== Chlamydomonas reinhardtii CHLRE_04g221850v5 – //unknown protein// ==

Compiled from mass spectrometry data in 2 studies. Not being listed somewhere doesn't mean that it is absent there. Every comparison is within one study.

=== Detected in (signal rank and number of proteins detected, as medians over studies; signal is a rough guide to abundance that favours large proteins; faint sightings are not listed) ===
cultured cells  no. 6400 of 11000 (1 study)

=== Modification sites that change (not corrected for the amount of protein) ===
S14 phosphorylation (CHLRE_04g221850v5): Chlamydomonas reinhardtii cells grown photoautotrophically in TP medium (strains CC-124, CC-125 and CC-4375 IFT46::YFP) | high light for 24 h vs normal light | 1.7-fold higher (n=12)
S23 phosphorylation (CHLRE_04g221850v5): Chlamydomonas reinhardtii cells grown photoautotrophically in TP medium (strains CC-124, CC-125 and CC-4375 IFT46::YFP) | high light for 24 h vs normal light | 4.6-fold higher (n=12)
T47 phosphorylation (CHLRE_04g221850v5): Chlamydomonas reinhardtii cells grown photoautotrophically in TP medium (strains CC-124, CC-125 and CC-4375 IFT46::YFP) | high light for 24 h vs normal light | 1.8-fold higher (n=12)